Calmin (Clmn) in Mus musculus [Q8C5W0]

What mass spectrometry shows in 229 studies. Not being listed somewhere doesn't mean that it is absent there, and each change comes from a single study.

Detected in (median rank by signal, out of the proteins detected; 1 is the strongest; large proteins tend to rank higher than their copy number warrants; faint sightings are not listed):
• sperm [no. 360 of 4200 (3 studies, 200 to 430)]
• colon epithelium (Mus musculus with Citrobacter rodentium) [no. 470 of 6300 (1 study)]
• podocytes [no. 860 of 7400 (1 study)]
• thalamus [no. 990 of 8800 (1 study)]
• colon epithelial cells [no. 880 of 5800 (4 studies, 540 to 1600)]
• forebrain [no. 1700 of 7600 (1 study)]
• intestinal epithelial cells [no. 1700 of 7300 (1 study)]
• kidney tubules [no. 1600 of 6100 (2 studies, 1400 to 1800)]
• testis [no. 1400 of 4400 (6 studies, 620 to 1600)]
• hepatocytes [no. 1600 of 5300 (4 studies, 1200 to 2200)]
• intestinal crypts [no. 1400 of 4100 (1 study)]
• Purkinje cells [no. 1200 of 2600 (1 study)]
• cerebral microvessels [no. 1200 of 2300 (1 study)]
• distal colon [no. 1900 of 6000 (1 study)]
• abscess interface (Mus musculus with Staphylococcus aureus) [no. 1200 of 2200 (1 study)]
• cerebellum [no. 2000 of 5700 (8 studies, middle half 1200 to 2200)]
• large intestine [no. 2200 of 7300 (1 study)]
• kidney [no. 2000 of 5800 (20 studies, middle half 1200 to 2500)]
• liver [no. 2000 of 5200 (65 studies, middle half 1500 to 2300)]
• kidney medullary cells [no. 1800 of 4200 (1 study)]
• proximal colon [no. 2100 of 5900 (1 study)]
• kidney cortex [no. 1200 of 1800 (1 study)]
• brain [no. 2200 of 6000 (26 studies, middle half 1800 to 2700)]
• dentate gyrus [no. 2000 of 4700 (1 study)]
• gonadal adipose tissue [no. 2400 of 6400 (1 study)]
• round spermatids [no. 2200 of 5200 (1 study)]
• glomerulus [no. 2700 of 7200 (2 studies, 2200 to 3300)]
• cecum [no. 2100 of 4200 (1 study)]
• mIMCD3 cells [no. 2400 of 5400 (1 study)]
• cerebral cortex [no. 2600 of 6300 (5 studies, 2100 to 2800)]
• hippocampus [no. 2300 of 5000 (26 studies, middle half 1900 to 2700)]
• brain endothelial cells [no. 2300 of 4900 (4 studies, 1500 to 3000)]
• hypothalamus [no. 2600 of 6300 (5 studies, 1300 to 3500)]
• colon [no. 2900 of 7500 (5 studies, 1900 to 5700)]
• nucleus pulposus [no. 2200 of 4300 (1 study)]
• prefrontal cortex [no. 2600 of 5600 (4 studies, 2500 to 3000)]
• glomeruli [no. 3500 of 9700 (1 study)]
• gastric epithelial cells [no. 2400 of 4400 (1 study)]
• small intestine [no. 2700 of 5200 (1 study)]
• corpus callosum [no. 2700 of 5100 (2 studies, 2500 to 2900)]
• striatum [no. 2900 of 5700 (7 studies, 2000 to 3600)]
• hippocampal neurons [no. 3400 of 7300 (2 studies, 3100 to 3800)]
• cortex [no. 3300 of 6700 (1 study)]
• astrocytes [no. 3400 of 6800 (2 studies, 1700 to 5100)]
• intestine [no. 3700 of 7800 (2 studies, 2100 to 5200)]
• subcutaneous white adipose tissue [no. 3500 of 7100 (2 studies, 2300 to 4600)]
• colon (Mus musculus with Citrobacter rodentium) [no. 3000 of 4700 (1 study)]
• midbrain [no. 3200 of 5100 (1 study)]
• nucleus accumbens [no. 3300 of 5400 (1 study)]
• frontal cortex [no. 3400 of 5400 (2 studies, 2500 to 4400)]
• Paneth cells (Mus musculus with Salmonella enterica) [no. 3200 of 4600 (1 study)]
• small cell lung cancer cells [no. 3600 of 5700 (1 study)]
• retina [no. 4200 of 7500 (2 studies, 3500 to 4900)]
• pancreatic epithelial cells [no. 3600 of 5400 (1 study)]
• subcutaneous adipose tissue [no. 4600 of 8700 (1 study)]
• visceral adipose tissue [no. 4700 of 8700 (1 study)]
• pancreas [no. 4400 of 7400 (2 studies, 4000 to 4700)]
• ileum [no. 4100 of 6100 (1 study)]
• stomach [no. 4700 of 7700 (3 studies, 2900 to 5100)]
• embryonic fibroblasts [no. 4900 of 7700 (1 study)]
• cultured microglia [no. 4800 of 7000 (1 study)]
• lung [no. 5700 of 9100 (3 studies, 5700 to 6400)]
• cortical neurons [no. 5900 of 8600 (1 study)]

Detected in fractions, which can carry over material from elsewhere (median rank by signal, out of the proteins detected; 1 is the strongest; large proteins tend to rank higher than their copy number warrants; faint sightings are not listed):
• cerebellum, synaptic membranes [no. 420 of 3000 (1 study)]
• liver, nuclear extract [no. 890 of 6500 (1 study)]
• kidney, nuclear extract [no. 1100 of 7200 (1 study)]
• brain, membranes [no. 1000 of 4300 (2 studies, 870 to 1200)]
• hippocampus, synaptosomes [no. 1400 of 4800 (1 study)]
• cerebral cortex, synaptoneurosomes [no. 1900 of 8600 (1 study)]

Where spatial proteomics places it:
• plasma membrane [liver]

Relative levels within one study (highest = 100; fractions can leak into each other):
• cerebellum 100, hippocampus 49, cerebral cortex 35
• kidney 100, liver 76, brain 64, large intestine 41, down to lung 11
• cerebellum 100, striatum 56, septum 52, tectum 48, down to olfactory bulb 22

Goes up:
• 4 weeks vs 1 week of age — brain of C57BL/6J mice — 4× (n=9)
• wild-type C. rodentium-attached cells (6 dpi) vs uninfected — EpCAM+ colonic epithelial cells sorted from distal colon of C57BL/6 mice — 1.6× (n=3)
• CRM12 C. rodentium-attached cells (6 dpi) vs uninfected — EpCAM+ colonic epithelial cells sorted from distal colon of C57BL/6 mice — 1.5× (n=3)
• C. rodentium-attached vs non-attached cells, wild-type infection at 6 dpi — EpCAM+ colonic epithelial cells sorted from distal colon of C57BL/6 mice — 1.7× (n=3)
• C. rodentium-attached vs non-attached cells, CRM12 infection at 6 dpi — EpCAM+ colonic epithelial cells sorted from distal colon of C57BL/6 mice — 1.6× (n=3)
• 4 weeks vs 1 week of age — kidney of C57BL/6J mice — 1.7× (n=10)
• Pkd1nl/nl vs wild type — extracted fraction of kidneys from mice — 4.2× (n=4)
• NPLC0393 vs no NPLC0393, both with CCl4 — liver of male C57BL/6 mice — 1.4× (n=3)
• 4 weeks vs 1 week of age — liver of C57BL/6J mice — 1.6× (n=10)
• early pachytene vs zygotene spermatocytes — sorted male germ cells from mouse testis — quantified only in Early pachytene (n=3)
• early diplotene vs late pachytene spermatocytes — sorted male germ cells from mouse testis — 4.4× (n=3)

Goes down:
• Apc/Smad4 intestinal cancer cachexia vs wild-type littermates, females — liver of C57BL/6N-background mice — 1.5× (n=2)
• Apc/Smad4 intestinal cancer cachexia vs wild-type littermates, males — liver of C57BL/6N-background mice — 2.5× (n=2)
• CCl4 vs olive oil control — liver of male C57BL/6 mice — 1.5× (n=3)
• Ndufs4 knockout vs non-targeting control — allograft tumors of mouse melanoma cells grown in C57BL/6 mice — 1.5× (n=4)
• Mfn2 knockout vs control, at 8 weeks — YFP-high sorted Purkinje neurons of mice — 2.2× (n=3)
• Mov10l1 conditional knockout vs littermate control — testes of adult mice — 33× (n=5)
• NHWD870 (4 mg/kg, 3 weeks) vs untreated — testis of six-week-old male C57 mice — 1.5× (n=3)

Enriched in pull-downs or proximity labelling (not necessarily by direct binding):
• astrocyte TurboID pull-down vs tdTomato control pull-down, both PBS-injected — streptavidin pull-downs of biotinylated proteins from cortex of adult mice with astrocyte-specific AAV expression — 9.8× (n=3)
• astrocyte TurboID pull-down vs tdTomato control pull-down, both LPS-injected — streptavidin pull-downs of biotinylated proteins from cortex of adult mice with astrocyte-specific AAV expression — 12× (n=3)
• astrocyte TurboID endfoot pull-down vs tdTomato control pull-down, both PBS-injected — streptavidin pull-downs of biotinylated proteins from isolated cortical blood vessels of adult mice with astrocyte-specific AAV expression — quantified only in TurboID PBS (n=3)
• astrocyte TurboID endfoot pull-down vs tdTomato control pull-down, both LPS-injected — streptavidin pull-downs of biotinylated proteins from isolated cortical blood vessels of adult mice with astrocyte-specific AAV expression — quantified only in TurboID LPS (n=3)
• TRF2 ChIP vs IgG ChIP — ChIP pull-downs of crosslinked chromatin from mouse liver — 2.8× (n=4)

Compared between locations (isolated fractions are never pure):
• cerebellum vs hippocampus, males — Mus musculus synaptic membranes — 2.5× higher (n=4)
• cerebellum vs frontal cortex — Mus musculus — 2.8× higher (n=8)
• cTECs vs mTECs — Mus musculus — 1.9× lower (n=3)
• distal vs proximal colon epithelium — Mus musculus — 2.4× lower (n=4)
• dorsal spinal cord vs dorsal root ganglia — Mus musculus — 3.5× higher (n=6)
• hippocampus vs cerebral cortex — Mus musculus — 1.5× higher (n=16)
• lung vs liver, ZT7 — Mus musculus nuclear extract — 18× lower (n=3)
• lung vs liver, ZT10 — Mus musculus nuclear extract — 11× lower (n=3)

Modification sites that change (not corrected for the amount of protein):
• S358 phosphorylation (Q8C5W0): insulin (100 nM, 10 min) vs no insulin, in dexamethasone-treated cells — mouse 3T3-L1 adipocytes differentiated in culture — quantified only in dex insulin (n=4)
• S358 phosphorylation (Q8C5W0): HBSS starvation (1 h) vs fed DMEM, in ULK1-re-expressing cells — ULK1/ULK2 double knockout mouse embryonic fibroblasts — 2.3× lower (n=5)
• S358 phosphorylation (Q8C5W0): long-acting glucagon analogue vs vehicle, chow diet — liver of mice — 2× higher (n=4)
• S419 phosphorylation (Q8C5W0): chronic insulin vs untreated, both insulin-stimulated — mouse 3T3-L1 adipocytes differentiated in culture — 1.9× lower (n=4)
• S419 phosphorylation (Q8C5W0): long-acting glucagon analogue vs vehicle, chow diet — liver of mice — 2.3× higher (n=4)
• S524 phosphorylation (Q8C5W0): pilocarpine-induced status epilepticus vs mock treatment, both 4 h after, diazepam given to both — hippocampus of adult male C57BL/6N mice — 1.4× higher (n=4)
• S537 phosphorylation (Q8C5W0): HBSS starvation (1 h) vs fed DMEM, in ULK1-re-expressing cells — ULK1/ULK2 double knockout mouse embryonic fibroblasts — 2.2× lower (n=5)
• S537 phosphorylation (Q8C5W0): pilocarpine-induced status epilepticus vs mock treatment, both 4 h after, diazepam given to both — hippocampus of adult male C57BL/6N mice — 1.4× higher (n=4)
• S537 phosphorylation (Q8C5W0): pilocarpine-induced status epilepticus vs mock treatment, both 24 h after, diazepam given to both — hippocampus of adult male C57BL/6N mice — 1.5× higher (n=4)
• S724 phosphorylation (Q8C5W0): pilocarpine-induced status epilepticus vs mock treatment, both 4 h after, diazepam given to both — hippocampus of adult male C57BL/6N mice — 1.5× higher (n=4)
• S724 phosphorylation (Q8C5W0): pilocarpine-induced status epilepticus vs mock treatment, both 24 h after, diazepam given to both — hippocampus of adult male C57BL/6N mice — 1.4× higher (n=4)
• T360 phosphorylation (Q8C5W0): insulin (100 nM, 10 min) vs no insulin, in control cells — mouse 3T3-L1 adipocytes differentiated in culture — quantified only in control insulin (n=6)
• T360 phosphorylation (Q8C5W0): TNF vs untreated, both insulin-stimulated — mouse 3T3-L1 adipocytes differentiated in culture — 2.2× lower (n=4)